## Ribonuclease (rnaseh2a) in Danio rerio

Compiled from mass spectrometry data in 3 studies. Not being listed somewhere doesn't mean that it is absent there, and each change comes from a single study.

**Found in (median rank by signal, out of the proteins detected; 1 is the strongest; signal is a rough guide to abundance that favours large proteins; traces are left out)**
  sperm	rank 1200 of 4700 (1 study)
  PAC2 cells	rank 2700 of 6400 (1 study)
  larval trunk	rank 3600 of 5700 (1 study)

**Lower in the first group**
  zebrafish PAC2 embryonic cell line cultured cells | day 14 (stationary phase) vs day 8 (exponential phase) | 1.7× (n=4)
  zebrafish PAC2 embryonic cell line cultured cells | day 28 (late stationary phase) vs day 4 (early exponential phase) | 3.9× (n=3)
  zebrafish PAC2 embryonic cell line cultured cells | day 18 (early stationary phase) vs day 7 (mid-exponential phase) | 2.8× (n=3)